BT_1530 Putative outer membrane protein OprM, Bacteroides thetaiotaomicron

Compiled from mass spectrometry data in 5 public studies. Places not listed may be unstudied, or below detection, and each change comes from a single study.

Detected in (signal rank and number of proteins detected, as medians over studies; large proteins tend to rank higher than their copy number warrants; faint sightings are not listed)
cultured cells	#890 of 2100 (2 studies, 560 to 1200)
cultured cells (Bacteroides thetaiotaomicron with Agathobacter rectalis)	#1400 of 2000 (1 study)

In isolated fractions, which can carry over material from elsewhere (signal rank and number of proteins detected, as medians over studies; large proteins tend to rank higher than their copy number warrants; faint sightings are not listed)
cultured cells, membranes	#240 of 3200 (1 study)
cultured cells, outer membrane vesicles	#200 of 760 (1 study)

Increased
egg-white protein vs glucose as sole carbon source, in Bacteroides thetaiotaomicron VPI-5482 cultures in minimal medium: quantified only in Egg white (n=3)
mucin vs glucose as sole carbon source, in Bacteroides thetaiotaomicron VPI-5482 cultures in minimal medium: quantified only in Mucin (n=3)
soy protein vs glucose as sole carbon source, in Bacteroides thetaiotaomicron VPI-5482 cultures in minimal medium: quantified only in Soy protein (n=3)
yeast protein vs glucose as sole carbon source, in Bacteroides thetaiotaomicron VPI-5482 cultures in minimal medium: quantified only in Yeast protein (n=3)
glucose-6-phosphate dehydrogenase (BT1221) deletion vs wild type, in outer membrane vesicles from cultures of Bacteroides thetaiotaomicron VPI-5482: 2-fold (n=5)
BT1221 (G6PDH) deletion vs wild type, in whole cells of Bacteroides thetaiotaomicron VPI-5482: 1.6-fold (n=6)
rokA (glucokinase) deletion vs wild type, in whole cells of Bacteroides thetaiotaomicron VPI-5482: 2.9-fold (n=5)
rokA deletion in ppGpp0 background vs ppGpp0 alone, in whole cells of Bacteroides thetaiotaomicron VPI-5482: 2.3-fold (n=6)